Colon fatty acids in Pirc rats fed high-dose TP-252 versus control diet

Male F344 Pirc rats, an Apc-mutant model of familial adenomatous polyposis, were fed for 20 weeks either a control AIN-93G diet or high-dose TP-252, a chemically stable form of eicosapentaenoic acid (EPA), at 3% EPA. Fatty acids were measured in full-thickness normal colon next to tumours. Omega-3 EPA competes with omega-6 arachidonic acid for incorporation into membranes and for the enzymes that make eicosanoids.

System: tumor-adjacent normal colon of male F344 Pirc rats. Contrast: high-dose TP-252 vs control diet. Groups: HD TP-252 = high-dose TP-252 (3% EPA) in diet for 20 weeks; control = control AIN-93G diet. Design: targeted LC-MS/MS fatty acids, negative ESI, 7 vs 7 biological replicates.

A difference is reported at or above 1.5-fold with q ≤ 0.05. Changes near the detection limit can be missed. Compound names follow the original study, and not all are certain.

Of 28 compounds compared, 2 were higher and 5 lower in “HD TP-252” than in “control”.

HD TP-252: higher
EPA  8.3-fold, 7/7 agree
Docosapentaenoic acid  5.5-fold, 7/7 agree

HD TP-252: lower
FA 22:4  11-fold, 7/7 agree
Dihomo-gamma-linolenic acid  6-fold, 3/3 agree
FA 22:3  3.3-fold, 7/7 agree
Arachidonic acid  2.7-fold, 7/7 agree
FA 22:2  2-fold, 7/7 agree

EPA rises about eightfold and n-3 docosapentaenoic acid about fivefold. At the same time the omega-6 acids FA 22:4, dihomo-gamma-linolenic acid, FA 22:3, arachidonic acid and FA 22:2 all fall, with FA 22:4 dropping more than tenfold.